== hmox2b (heme oxygenase (biliverdin-producing)) in Danio rerio ==

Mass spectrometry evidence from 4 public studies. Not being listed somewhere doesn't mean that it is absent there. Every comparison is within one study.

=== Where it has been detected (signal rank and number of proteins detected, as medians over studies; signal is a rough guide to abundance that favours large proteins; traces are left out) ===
- PAC2 cells — rank 2900 of 6400 (1 study)
- embryo — rank 3200 of 7700 (1 study)
- larval trunk — rank 4200 of 6800 (1 study)

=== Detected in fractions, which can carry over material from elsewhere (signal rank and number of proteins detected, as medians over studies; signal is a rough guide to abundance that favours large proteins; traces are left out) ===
- lens, nucleus — rank 350 of 1500 (1 study)

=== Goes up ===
- day 28 (late stationary phase) vs day 4 (early exponential phase) [zebrafish PAC2 embryonic cell line cultured cells]: 2.1-fold (n=3)
- day 18 (early stationary phase) vs day 7 (mid-exponential phase) [zebrafish PAC2 embryonic cell line cultured cells]: 1.9-fold (n=3)

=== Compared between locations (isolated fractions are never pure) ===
- lens nucleus vs lens cortex [lens of adult wild-type AB zebrafish]: 2.1-fold higher (n=3)